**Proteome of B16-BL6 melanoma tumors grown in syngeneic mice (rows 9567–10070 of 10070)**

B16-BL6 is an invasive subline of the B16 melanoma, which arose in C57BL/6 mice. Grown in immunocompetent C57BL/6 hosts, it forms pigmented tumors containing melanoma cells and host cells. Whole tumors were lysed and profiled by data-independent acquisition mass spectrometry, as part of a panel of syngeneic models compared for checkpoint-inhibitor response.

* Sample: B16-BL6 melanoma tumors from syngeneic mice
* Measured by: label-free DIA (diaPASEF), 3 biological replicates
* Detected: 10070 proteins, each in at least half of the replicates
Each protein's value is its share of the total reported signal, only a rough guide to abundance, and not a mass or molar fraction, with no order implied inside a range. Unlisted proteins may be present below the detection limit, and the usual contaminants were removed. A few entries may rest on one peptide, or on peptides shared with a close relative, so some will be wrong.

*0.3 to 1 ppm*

| Gene | Description |
| --- | --- |
| Ackr3 | Atypical chemokine receptor 3 |
| Acvr1b | Activin receptor type-1B |
| Adam2 | Disintegrin and metalloproteinase domain-containing protein 2 |
| Adamtsl1 | ADAMTS-like protein 1 |
| Adcy4 | Adenylate cyclase type 4 |
| Adgrl3 | Adhesion G protein-coupled receptor L3 |
| Adprm | Manganese-dependent ADP-ribose/CDP-alcohol diphosphatase |
| Aff1 | AF4/FMR2 family member 1 |
| Afp | Alpha-fetoprotein |
| Aire | Autoimmune regulator |
| Amotl2 | Angiomotin-like protein 2 |
| Apba1 | Amyloid-beta A4 precursor protein-binding family A member 1 |
| Apbb1 | Amyloid beta precursor protein binding family B member 1 |
| Apobec1 | C->U-editing enzyme APOBEC-1 |
| Apobec2 | C->U-editing enzyme APOBEC-2 |
| Arhgap11a | Rho GTPase-activating protein 11A |
| Arhgap26 | Rho GTPase-activating protein 26 |
| Arhgap28 | Rho GTPase-activating protein 28 |
| Arhgef39 | Rho guanine nucleotide exchange factor 39 |
| Arl4a | ADP-ribosylation factor-like protein 4A |
| Arl4c | ADP-ribosylation factor-like protein 4C |
| Asb11 | Ankyrin repeat and SOCS box protein 11 |
| Asb7 | Ankyrin repeat and SOCS box protein 7 |
| Ash1l | Histone-lysine N-methyltransferase ASH1L |
| Atat1 | Alpha-tubulin N-acetyltransferase 1 |
| Atg14 | Beclin 1-associated autophagy-related key regulator |
| Atg16l2 | Protein Atg16l2 |
| Atp13a4 | Probable cation-transporting ATPase 13A4 |
| Atxn7 | Ataxin-7 |
| Bahcc1 | BAH and coiled-coil domain-containing protein 1 |
| Bcorl1 | BCL-6 corepressor-like protein 1 |
| Bdp1 | Transcription factor TFIIIB component B'' homolog |
| Bicral | BRD4-interacting chromatin-remodeling complex-associated protein-like |
| Bmf | Bcl-2-modifying factor |
| Bmp10 | Bone morphogenetic protein 10 |
| Bmper | BMP-binding endothelial regulator protein |
| Boc | Brother of CDO |
| Bora | Protein aurora borealis |
| Bpifa2 | BPI fold-containing family A member 2 |
| Btc | Probetacellulin |
| Ca8 | Carbonic anhydrase-related protein |
| Cachd1 | VWFA and cache domain-containing protein 1 |
| Cacnb2 | Voltage-dependent L-type calcium channel subunit beta-2 |
| Calhm5 | Calcium homeostasis modulator protein 5 |
| Cc2d2a | Coiled-coil and C2 domain-containing protein 2A |
| Ccdc32 | Coiled-coil domain-containing protein 32 |
| Cchcr1 | Coiled-coil alpha-helical rod protein 1 |
| Ccn4 | CCN family member 4 |
| Ccp110 | Centriolar coiled-coil protein of 110 kDa |
| Cd209d | CD209 antigen-like protein D |
| Cd59a | CD59A glycoprotein |
| Cd80 | T-lymphocyte activation antigen CD80 |
| Cd83 | CD83 antigen |
| Cdc42ep2 | Cdc42 effector protein 2 |
| Cdca7 | Cell division cycle-associated protein 7 |
| Cdk15 | Cyclin-dependent kinase 15 |
| Ceacam2 | Cell adhesion molecule CEACAM2 |
| Cebpg | CCAAT/enhancer-binding protein gamma |
| Celsr2 | Cadherin EGF LAG seven-pass G-type receptor 2 |
| Cenpw | Centromere protein W |
| Cep152 | Centrosomal protein of 152 kDa |
| Cep57 | Centrosomal protein of 57 kDa |
| Cep72 | Centrosomal protein of 72 kDa |
| Cep83 | Centrosomal protein of 83 kDa |
| Cer1 | Cerberus |
| Cflar | CASP8 and FADD-like apoptosis regulator |
| Chchd5 | Coiled-coil-helix-coiled-coil-helix domain-containing protein 5 |
| Chdh | Choline dehydrogenase, mitochondrial |
| Chfr | E3 ubiquitin-protein ligase CHFR |
| Chn1 | N-chimaerin |
| Chst15 | Carbohydrate sulfotransferase 15 |
| Clca2 | Calcium-activated chloride channel regulator 2 |
| Clcn2 | Chloride channel protein 2 |
| Cmc4 | Cx9C motif-containing protein 4 |
| Cntln | Centlein |
| Cntrob | Centrobin |
| Col28a1 | Collagen alpha-1(XXVIII) chain |
| Col6a5 | Collagen alpha-5(VI) chain |
| Col6a6 | Collagen alpha-6(VI) chain |
| Corin | Atrial natriuretic peptide-converting enzyme |
| Crabp2 | Cellular retinoic acid-binding protein 2 |
| Cracd | Capping protein-inhibiting regulator of actin dynamics |
| Crebrf | CREB3 regulatory factor |
| Crlf2 | Cytokine receptor-like factor 2 |
| Crym | Ketimine reductase mu-crystallin |
| Csf1 | Macrophage colony-stimulating factor 1 |
| Cul9 | Cullin-9 |
| Dcaf17 | DDB1- and CUL4-associated factor 17 |
| Dchs1 | Protocadherin-16 |
| Dclk2 | Serine/threonine-protein kinase DCLK2 |
| Dedd | Death effector domain-containing protein |
| Def8 | Differentially expressed in FDCP 8 |
| Desi2 | Deubiquitinase DESI2 |
| Dhrs9 | Dehydrogenase/reductase SDR family member 9 |
| Dipk2a | Divergent protein kinase domain 2A |
| Dll4 | Delta-like protein 4 |
| Dnah12 | Dynein axonemal heavy chain 12 |
| Dtwd1 | tRNA-uridine aminocarboxypropyltransferase 1 |
| Dusp23 | Dual specificity protein phosphatase 23 |
| Dzip1l | Cilium assembly protein DZIP1L |
| E2f5 | Transcription factor E2F5 |
| E4f1 | Transcription factor E4F1 |
| E9Q0B3 | Uncharacterized membrane protein C3orf80 homolog |
| Efnb2 | Ephrin-B2 |
| Eif4ebp2 | Eukaryotic translation initiation factor 4E-binding protein 2 |
| Elk4 | ETS domain-containing protein Elk-4 |
| Emcn | Endomucin |
| Emp1 | Epithelial membrane protein 1 |
| Epb41l4a | Band 4.1-like protein 4A |
| Epcam | Epithelial cell adhesion molecule |
| Epha5 | Ephrin type-A receptor 5 |
| Esm1 | Endothelial cell-specific molecule 1 |
| Eva1c | Protein eva-1 homolog C |
| Evi2a | Protein EVI2A |
| Faap24 | Fanconi anemia core complex-associated protein 24 |
| Fam107b | Protein FAM107B |
| Fam83g | Protein FAM83G |
| Fancm | Fanconi anemia group M protein homolog |
| Fas | Tumor necrosis factor receptor superfamily member 6 |
| Fbxo8 | F-box only protein 8 |
| Fgd2 | FYVE, RhoGEF and PH domain-containing protein 2 |
| Fgd3 | FYVE, RhoGEF and PH domain-containing protein 3 |
| Fgf21 | Fibroblast growth factor 21 |
| Fgl1 | Fibrinogen-like protein 1 |
| Fgl2 | Fibroleukin |
| Fli1 | Friend leukemia integration 1 transcription factor |
| Fmo2 | Dimethylaniline monooxygenase [N-oxide-forming] 2 |
| Fmod | Fibromodulin |
| Fosl1 | Fos-related antigen 1 |
| Fuz | Protein fuzzy homolog |
| Fv1 | Friend virus susceptibility protein 1 |
| Galnt16 | Polypeptide N-acetylgalactosaminyltransferase 16 |
| Gata6 | Transcription factor GATA-6 |
| Gch1 | GTP cyclohydrolase 1 |
| Gcna | Germ cell nuclear acidic protein |
| Gdf3 | Growth/differentiation factor 3 |
| Gfra2 | GDNF family receptor alpha-2 |
| Gimap1 | GTPase IMAP family member 1 |
| Gimap8 | GTPase IMAP family member 8 |
| Gkap1 | G kinase-anchoring protein 1 |
| Gnai1 | Guanine nucleotide-binding protein G(i) subunit alpha-1 |
| Gnb5 | Guanine nucleotide-binding protein subunit beta-5 |
| Gngt2 | Guanine nucleotide-binding protein G(I)/G(S)/G(O) subunit gamma-T2 |
| Gpatch2 | G patch domain-containing protein 2 |
| Gpbp1l1 | Vasculin-like protein 1 |
| Gpr171 | G-protein coupled receptor 171 |
| Gprc5a | Retinoic acid-induced protein 3 |
| Grk3 | G protein-coupled receptor kinase 3 |
| Gstcd | Glutathione S-transferase C-terminal domain-containing protein |
| Gtf3c6 | General transcription factor 3C polypeptide 6 |
| Haao | 3-hydroxyanthranilate 3,4-dioxygenase |
| Hamp | Hepcidin |
| Hbp1 | HMG box-containing protein 1 |
| Heg1 | Protein HEG homolog 1 |
| Heph | Hephaestin |
| Hipk1 | Homeodomain-interacting protein kinase 1 |
| Hipk3 | Homeodomain-interacting protein kinase 3 |
| Homez | Homeobox and leucine zipper protein Homez |
| Hoxd13 | Homeobox protein Hox-D13 |
| Hpn | Serine protease hepsin |
| Id3 | DNA-binding protein inhibitor ID-3 |
| Idnk | Probable gluconokinase |
| Iffo2 | Intermediate filament family orphan 2 |
| Ifi44 | Interferon-induced protein 44 |
| Igh-VJ558 | Ig heavy chain V region 108A |
| Igsf10 | Immunoglobulin superfamily member 10 |
| Igsf6 | Immunoglobulin superfamily member 6 |
| Il4r | Interleukin-4 receptor subunit alpha |
| Inhba | Inhibin beta A chain |
| Inpp5e | Phosphatidylinositol polyphosphate 5-phosphatase type IV |
| Ipmk | Inositol polyphosphate multikinase |
| Irf1 | Interferon regulatory factor 1 |
| Irf7 | Interferon regulatory factor 7 |
| Irs1 | Insulin receptor substrate 1 |
| Irs2 | Insulin receptor substrate 2 |
| Itgb2l | Integrin beta-2-like protein |
| Itgb7 | Integrin beta-7 |
| Jam2 | Junctional adhesion molecule B |
| Katnbl1 | KATNB1-like protein 1 |
| Katnip | Katanin-interacting protein |
| Kdelr1 | ER lumen protein-retaining receptor 1 |
| Kdr | Vascular endothelial growth factor receptor 2 |
| Kif1a | Kinesin-like protein KIF1A |
| Kif3c | Kinesin-like protein KIF3C |
| Klf10 | Krueppel-like factor 10 |
| Klhl36 | Kelch-like protein 36 |
| Klhl6 | Kelch-like protein 6 |
| Kmt5b | Histone-lysine N-methyltransferase KMT5B |
| Kmt5c | Histone-lysine N-methyltransferase KMT5C |
| Ksr2 | Kinase suppressor of Ras 2 |
| Lcorl | Ligand-dependent nuclear receptor corepressor-like protein |
| Ldb3 | LIM domain-binding protein 3 |
| Lect2 | Leukocyte cell-derived chemotaxin-2 |
| Limk1 | LIM domain kinase 1 |
| Lims2 | LIM and senescent cell antigen-like-containing domain protein 2 |
| Lmod1 | Leiomodin-1 |
| Lrfn4 | Leucine-rich repeat and fibronectin type-III domain-containing protein 4 |
| Ly6a | Lymphocyte antigen 6A-2/6E-1 |
| Lyz1 | Lysozyme C-1 |
| Macir | Macrophage immunometabolism regulator |
| Maml1 | Mastermind-like protein 1 |
| Map6 | Microtubule-associated protein 6 |
| Mapkapk5 | MAP kinase-activated protein kinase 5 |
| Mapkbp1 | Mitogen-activated protein kinase-binding protein 1 |
| Mark4 | MAP/microtubule affinity-regulating kinase 4 |
| Mcm8 | DNA helicase MCM8 |
| Mcub | Calcium uniporter regulatory subunit MCUb, mitochondrial |
| Mef2c | Myocyte-specific enhancer factor 2C |
| Mettl4 | N(6)-adenine-specific methyltransferase METTL4 |
| Mfsd12 | Major facilitator superfamily domain-containing protein 12 |
| Mgat4c | Alpha-1,3-mannosyl-glycoprotein 4-beta-N-acetylglucosaminyltransferase C |
| Mief2 | Mitochondrial dynamics protein MID49 |
| Mlx | Max-like protein X |
| Mmgt2 | Membrane magnesium transporter 2 |
| Mmrn1 | Multimerin-1 |
| Morc4 | MORC family CW-type zinc finger protein 4 |
| Msantd3 | Myb/SANT-like DNA-binding domain-containing protein 3 |
| Msantd4 | Myb/SANT-like DNA-binding domain-containing protein 4 |
| Mutyh | Adenine DNA glycosylase |
| Mycb | Protein B-Myc |
| Myh3 | Myosin-3 |
| Myzap | Myocardial zonula adherens protein |
| N4bp2l2 | NEDD4-binding protein 2-like 2 |
| Naa60 | N-alpha-acetyltransferase 60 |
| Naif1 | Nuclear apoptosis-inducing factor 1 |
| Napepld | N-acyl-phosphatidylethanolamine-hydrolyzing phospholipase D |
| Ndor1 | NADPH-dependent diflavin oxidoreductase 1 |
| Nectin1 | Nectin-1 |
| Nectin3 | Nectin-3 |
| Nhsl2 | NHS-like protein 2 |
| Nlrp4e | NACHT, LRR and PYD domains-containing protein 4E |
| Nmrk1 | Nicotinamide riboside kinase 1 |
| Nol3 | Nucleolar protein 3 |
| Notch1 | Neurogenic locus notch homolog protein 1 |
| Notch4 | Neurogenic locus notch homolog protein 4 |
| Nr1h2 | Oxysterols receptor LXR-beta |
| Nrif1 | Neurotrophin receptor-interacting factor 1 |
| Nrif2 | Neurotrophin receptor-interacting factor 2 |
| Nrros | Transforming growth factor beta activator LRRC33 |
| Nucks1 | Nuclear ubiquitous casein and cyclin-dependent kinase substrate 1 |
| Nudt15 | Nucleotide triphosphate diphosphatase NUDT15 |
| Nudt18 | 8-oxo-dGDP phosphatase NUDT18 |
| Obscn | Obscurin |
| Odf2 | Outer dense fiber protein 2 |
| Oip5 | Protein Mis18-beta |
| Olfml2b | Olfactomedin-like protein 2B |
| P01643 | Ig kappa chain V-V region MOPC 173 |
| P01665 | Ig kappa chain V-III region PC 7043 |
| P01750 | Ig heavy chain V region 102 |
| P04940 | Ig kappa chain V-VI region NQ2-17.4.1 |
| Patj | InaD-like protein |
| Paxx | Protein PAXX |
| Pcdh12 | Protocadherin-12 |
| PcgF3 | Polycomb group RING finger protein 3 |
| Pdcd1 | Programmed cell death protein 1 |
| Pdgfra | Platelet-derived growth factor receptor alpha |
| Peli1 | E3 ubiquitin-protein ligase pellino homolog 1 |
| Phf20 | PHD finger protein 20 |
| Pi16 | Peptidase inhibitor 16 |
| Pias3 | E3 SUMO-protein ligase PIAS3 |
| Pid1 | PTB-containing, cubilin and LRP1-interacting protein |
| Pigr | Polymeric immunoglobulin receptor |
| Pir | Pirin |
| Pkd1l1 | Polycystin-1-like protein 1 |
| Plcb2 | 1-phosphatidylinositol 4,5-bisphosphate phosphodiesterase beta-2 |
| Plcd3 | 1-phosphatidylinositol 4,5-bisphosphate phosphodiesterase delta-3 |
| Plekha6 | Pleckstrin homology domain-containing family A member 6 |
| Plekhg2 | Pleckstrin homology domain-containing family G member 2 |
| Plscr2 | Phospholipid scramblase 2 |
| Poc5 | Centrosomal protein POC5 |
| Ppp1r15b | Protein phosphatase 1 regulatory subunit 15B |
| Ppp1r16a | Protein phosphatase 1 regulatory subunit 16A |
| Ppp1r3f | Protein phosphatase 1 regulatory subunit 3F |
| Ppp3cc | Serine/threonine-protein phosphatase 2B catalytic subunit gamma isoform |
| Prdm15 | PR domain zinc finger protein 15 |
| Prdm5 | PR domain zinc finger protein 5 |
| Prex2 | Phosphatidylinositol 3,4,5-trisphosphate-dependent Rac exchanger 2 protein |
| Pstpip2 | Proline-serine-threonine phosphatase-interacting protein 2 |
| Ptafr | Platelet-activating factor receptor |
| Pxmp2 | Peroxisomal membrane protein 2 |
| Q8K2W9 | Uncharacterized protein C14orf93 homolog |
| Rab36 | Ras-related protein Rab-36 |
| Rad54b | DNA repair and recombination protein RAD54B |
| Ralgps2 | Ras-specific guanine nucleotide-releasing factor RalGPS2 |
| Ramp2 | Receptor activity-modifying protein 2 |
| Rassf7 | Ras association domain-containing protein 7 |
| Rbis | Ribosomal biogenesis factor |
| Rbl2 | Retinoblastoma-like protein 2 |
| Rcsd1 | CapZ-interacting protein |
| Reps2 | RalBP1-associated Eps domain-containing protein 2 |
| Rftn2 | Raftlin-2 |
| Rims2 | Regulating synaptic membrane exocytosis protein 2 |
| Rit1 | GTP-binding protein Rit1 |
| Rmi1 | RecQ-mediated genome instability protein 1 |
| Rnf169 | E3 ubiquitin-protein ligase RNF169 |
| Rnf17 | RING finger protein 17 |
| Rnf19a | E3 ubiquitin-protein ligase RNF19A |
| Rnf41 | E3 ubiquitin-protein ligase NRDP1 |
| Rnf8 | E3 ubiquitin-protein ligase RNF8 |
| Ror2 | Tyrosine-protein kinase transmembrane receptor ROR2 |
| Rpgr | X-linked retinitis pigmentosa GTPase regulator |
| Rps6ka6 | Ribosomal protein S6 kinase alpha-6 |
| Rpusd1 | RNA pseudouridylate synthase domain-containing protein 1 |
| Rubcn | Run domain Beclin-1-interacting and cysteine-rich domain-containing protein |
| Saa3 | Serum amyloid A-3 protein |
| Sanbr | SANT and BTB domain regulator of class switch recombination |
| Satb2 | DNA-binding protein SATB2 |
| Sema3e | Semaphorin-3E |
| Sema6b | Semaphorin-6B |
| Senp2 | Sentrin-specific protease 2 |
| Sesn1 | Sestrin-1 |
| Setdb2 | Histone-lysine N-methyltransferase SETDB2 |
| Sfmbt1 | Scm-like with four MBT domains protein 1 |
| Shpk | Sedoheptulokinase |
| Shq1 | Protein SHQ1 homolog |
| Siglec12 | Sialic acid-binding Ig-like lectin 12 |
| Simc1 | SUMO-interacting motif-containing protein 1 |
| Six5 | Homeobox protein SIX5 |
| Skil | Ski-like protein |
| Slamf7 | SLAM family member 7 |
| Slc2a13 | Proton myo-inositol cotransporter |
| Slc41a2 | Solute carrier family 41 member 2 |
| Slc4a11 | Solute carrier family 4 member 11 |
| Slc9c1 | Solute carrier family 9 member C1 |
| Slf1 | SMC5-SMC6 complex localization factor protein 1 |
| Smim11 | Small integral membrane protein 11 |
| Smim15 | Small integral membrane protein 15 |
| Snai1 | Zinc finger protein SNAI1 |
| Snapc3 | snRNA-activating protein complex subunit 3 |
| Snrnp35 | U11/U12 small nuclear ribonucleoprotein 35 kDa protein |
| Snx20 | Sorting nexin-20 |
| Spata13 | Spermatogenesis-associated protein 13 |
| Spint1 | Kunitz-type protease inhibitor 1 |
| Spring1 | SREBP regulating gene protein |
| Srpx2 | Sushi repeat-containing protein SRPX2 |
| Srr | Serine racemase |
| Ssh2 | Protein phosphatase Slingshot homolog 2 |
| Sspo | SCO-spondin |
| Ssx2ip | Afadin- and alpha-actinin-binding protein |
| St7l | Suppressor of tumorigenicity 7 protein-like |
| Stk17b | Serine/threonine-protein kinase 17B |
| Sult1a1 | Sulfotransferase 1A1 |
| Sync | Syncoilin |
| Sytl4 | Synaptotagmin-like protein 4 |
| Taf1c | TATA box-binding protein-associated factor RNA polymerase I subunit C |
| Taf4b | Transcription initiation factor TFIID subunit 4B |
| Tatdn3 | Putative deoxyribonuclease TATDN3 |
| Tbc1d12 | TBC1 domain family member 12 |
| Tbc1d8 | TBC1 domain family member 8 |
| Tbccd1 | TBCC domain-containing protein 1 |
| Tbx15 | T-box transcription factor TBX15 |
| Tcf7l1 | Transcription factor 7-like 1 |
| Tctn3 | Tectonic-3 |
| Tef | Thyrotroph embryonic factor |
| Tek | Angiopoietin-1 receptor |
| Tepsin | AP-4 complex accessory subunit Tepsin |
| Tet2 | Methylcytosine dioxygenase TET2 |
| Tiam2 | Rho guanine nucleotide exchange factor TIAM2 |
| Tlnrd1 | Talin rod domain-containing protein 1 |
| Tmem47 | Transmembrane protein 47 |
| Tmtc2 | Protein O-mannosyl-transferase TMTC2 |
| Tnfaip3 | Tumor necrosis factor alpha-induced protein 3 |
| Tnfrsf26 | Tumor necrosis factor receptor superfamily member 26 |
| Tns4 | Tensin-4 |
| Traf5 | TNF receptor-associated factor 5 |
| Trem2 | Triggering receptor expressed on myeloid cells 2 |
| Trerf1 | Transcriptional-regulating factor 1 |
| Trim66 | Tripartite motif-containing protein 66 |
| Trim68 | E3 ubiquitin-protein ligase TRIM68 |
| Trmo | tRNA (adenine(37)-N6)-methyltransferase |
| Ttc32 | Tetratricopeptide repeat protein 32 |
| Ttn | Titin |
| Tube1 | Tubulin epsilon chain |
| Tyrobp | TYRO protein tyrosine kinase-binding protein |
| Ubn1 | Ubinuclein-1 |
| Ubox5 | RING finger protein 37 |
| Unc45b | Protein unc-45 homolog B |
| Usp11 | Ubiquitin carboxyl-terminal hydrolase 11 |
| Usp26 | Ubiquitin carboxyl-terminal hydrolase 26 |
| Vash1 | Tubulinyl-Tyr carboxypeptidase 1 |
| Vmn2r26 | Vomeronasal type-2 receptor 26 |
| Wdr53 | WD repeat-containing protein 53 |
| Wsb1 | WD repeat and SOCS box-containing protein 1 |
| Yju2b | Probable splicing factor YJU2B |
| Zbtb17 | Zinc finger and BTB domain-containing protein 17 |
| Zbtb48 | Zinc finger and BTB domain-containing protein 48 |
| Zc3h3 | Zinc finger CCCH domain-containing protein 3 |
| Zc3h6 | Zinc finger CCCH domain-containing protein 6 |
| Zfand2a | AN1-type zinc finger protein 2A |
| Zfp120 | Zinc finger protein 120 |
| Zfp3 | Zinc finger protein 3 |
| Zfp646 | Zinc finger protein 646 |
| Zfpm2 | Zinc finger protein ZFPM2 |
| Zkscan3 | Zinc finger protein with KRAB and SCAN domains 3 |
| Zmat1 | Zinc finger matrin-type protein 1 |
| Znf146 | Zinc finger protein OZF |
| Znf235 | Zinc finger protein 235 |
| Znf276 | Zinc finger protein 276 |
| Znf316 | Zinc finger protein 316 |
| Znf335 | Zinc finger protein 335 |
| Znf445 | Zinc finger protein 445 |
| Znf524 | Zinc finger protein 524 |
| Znf526 | Zinc finger protein 526 |
| Znf568 | Zinc finger protein 568 |
| Znf583 | Zinc finger protein 583 |
| Znf667 | Zinc finger protein 667 |
| Znf691 | Zinc finger protein 691 |
| Znf703 | Zinc finger protein 703 |
| Znf728 | Zinc finger protein 728 |
| Znf76 | Zinc finger protein 76 |

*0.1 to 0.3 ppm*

| Gene | Description |
| --- | --- |
| Abca12 | Glucosylceramide transporter ABCA12 |
| Adamts7 | A disintegrin and metalloproteinase with thrombospondin motifs 7 |
| Ankrd33b | Ankyrin repeat domain-containing protein 33B |
| Arap2 | Arf-GAP with Rho-GAP domain, ANK repeat and PH domain-containing protein 2 |
| Atp5mc1 | ATP synthase F(0) complex subunit C1, mitochondrial |
| Bank1 | B-cell scaffold protein with ankyrin repeats |
| Bicc1 | Protein bicaudal C homolog 1 |
| Cadm3 | Cell adhesion molecule 3 |
| Caprin2 | Caprin-2 |
| Casp8ap2 | CASP8-associated protein 2 |
| Cemip | Cell migration-inducing and hyaluronan-binding protein |
| Clec4e | C-type lectin domain family 4 member E |
| Cnksr3 | Connector enhancer of kinase suppressor of ras 3 |
| Cpeb2 | Cytoplasmic polyadenylation element-binding protein 2 |
| Ctnna3 | Catenin alpha-3 |
| Cxxc5 | CXXC-type zinc finger protein 5 |
| Cysrt1 | Cysteine-rich tail protein 1 |
| Dennd2c | DENN domain-containing protein 2C |
| Disp2 | Protein dispatched homolog 2 |
| Dyrk1b | Dual specificity tyrosine-phosphorylation-regulated kinase 1B |
| Ecscr | Endothelial cell-specific chemotaxis regulator |
| Efcab3 | EF-hand calcium-binding domain-containing protein 3 |
| Endou | Uridylate-specific endoribonuclease |
| Eomes | Eomesodermin homolog |
| Flrt2 | Leucine-rich repeat transmembrane protein FLRT2 |
| Folr1 | Folate receptor alpha |
| Gipc3 | PDZ domain-containing protein GIPC3 |
| Hamp2 | Hepcidin-2 |
| Has2 | Hyaluronan synthase 2 |
| Irak1bp1 | Interleukin-1 receptor-associated kinase 1-binding protein 1 |
| Kctd6 | BTB/POZ domain-containing protein KCTD6 |
| Kiaa0232 | Uncharacterized protein KIAA0232 |
| L3mbtl1 | Lethal(3)malignant brain tumor-like protein 1 |
| Lcor | Ligand-dependent corepressor |
| Lepr | Leptin receptor |
| Lsr | Lipolysis-stimulated lipoprotein receptor |
| Mapk6 | Mitogen-activated protein kinase 6 |
| Mcm9 | DNA helicase MCM9 |
| Mettl24 | Probable methyltransferase-like protein 24 |
| Mfap4 | Microfibril-associated glycoprotein 4 |
| Nat8f2 | N-acetyltransferase family 8 member 2 |
| Nek8 | Serine/threonine-protein kinase Nek8 |
| Nell2 | Protein kinase C-binding protein NELL2 |
| Nova1 | RNA-binding protein Nova-1 |
| Nsun3 | tRNA (cytosine(34)-C(5))-methyltransferase, mitochondrial |
| Nuak1 | NUAK family SNF1-like kinase 1 |
| Pappa | Pappalysin-1 |
| Pard3b | Partitioning defective 3 homolog B |
| Prrx1 | Paired mesoderm homeobox protein 1 |
| Ptprt | Receptor-type tyrosine-protein phosphatase T |
| Pvalb | Parvalbumin alpha |
| Rbak | RB-associated KRAB zinc finger protein |
| Rnf217 | E3 ubiquitin-protein ligase RNF217 |
| Scoc | Short coiled-coil protein |
| Sele | E-selectin |
| Serpini1 | Neuroserpin |
| Shroom1 | Protein Shroom1 |
| Slc16a6 | Monocarboxylate transporter 7 |
| Slc39a4 | Zinc transporter ZIP4 |
| Snapc2 | snRNA-activating protein complex subunit 2 |
| Spag1 | Sperm-associated antigen 1 |
| Stk32c | Serine/threonine-protein kinase 32C |
| Tdrd12 | Putative ATP-dependent RNA helicase TDRD12 |
| Tmco4 | Transmembrane and coiled-coil domain-containing protein 4 |
| Wnt5a/Wnt5b | Protein Wnt-5a |
| Xk | Endoplasmic reticulum membrane adapter protein XK |
| Zdhhc12 | Palmitoyltransferase ZDHHC12 |
| Zdhhc9 | Palmitoyltransferase ZDHHC9 |
| Zfp1 | Zinc finger protein 1 |
| Zfp14 | Zinc finger protein 14 |
| Zfp30 | Zinc finger protein 30 |
| Zfp36 | mRNA decay activator protein ZFP36 |
| Znf271 | Zinc finger protein 271 |
| Znf653 | Zinc finger protein 653 |
| Zscan20 | Zinc finger and SCAN domain-containing protein 20 |

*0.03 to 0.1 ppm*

| Gene | Protein name |
| --- | --- |
| Ccdc39 | Coiled-coil domain-containing protein 39 |
| Cckar | Cholecystokinin receptor type A |
| Dpysl5 | Dihydropyrimidinase-related protein 5 |
| Efna3 | Ephrin-A3 |
| Hlx | H2.0-like homeobox protein |
| Lhx4 | LIM/homeobox protein Lhx4 |
| Lin28b | Protein lin-28 homolog B |
| Nat1 | Arylamine N-acetyltransferase 1 |
| Pkd1 | Polycystin-1 |
| Slc24a4 | Sodium/potassium/calcium exchanger 4 |
| Stk33 | Serine/threonine-protein kinase 33 |
| Tspan1 | Tetraspanin-1 |
| Usp49 | Ubiquitin carboxyl-terminal hydrolase 49 |
| Vgll3 | Transcription cofactor vestigial-like protein 3 |
| Znf423 | Zinc finger protein 423 |
| Znf551 | Zinc finger protein 551 |
| Zswim7 | Zinc finger SWIM domain-containing protein 7 |

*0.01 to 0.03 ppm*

| Gene | Protein |
| --- | --- |
| Myo15a | Unconventional myosin-XV |
| Znf518a | Zinc finger protein 518A |